Sphingolipids in serum from human control patients in a pancreatic cancer cachexia study

Serum was collected from control patients, both men and women, who donated blood to a tissue bank built to study muscle wasting in pancreatic cancer. They served as the comparison group for pancreatic cancer patients with and without weight loss. A targeted LC-MS/MS panel measured ceramides of several acyl chain lengths on a sphingosine backbone, together with the sphingoid bases sphingosine and sphinganine and the signalling lipid sphingosine-1-phosphate (S1P).

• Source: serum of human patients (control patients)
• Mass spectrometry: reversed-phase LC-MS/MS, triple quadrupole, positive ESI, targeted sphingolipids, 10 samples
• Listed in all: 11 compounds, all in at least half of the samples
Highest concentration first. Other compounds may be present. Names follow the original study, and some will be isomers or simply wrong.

Cer 18:1;O2/24:0; Cer 18:1;O2/22:0; S1P; Cer 18:1;O2/24:1; Cer 18:1;O2/16:0; Cer 18:1;O2/20:0; Cer 18:1;O2/18:0; Sphingosine; Cer 18:1;O2/14:0; Sphinganine; Cer 18:1;O2/18:1.

Very-long-chain ceramides with 24:0 and 22:0 acyl chains lead the panel, and the 24:1 species is also well ahead of the 16:0 species, which is the usual pattern for circulating human ceramides. S1P ranks high, in line with its release from platelets during clotting, which makes serum levels higher than plasma levels. Free sphingosine and sphinganine are minor components.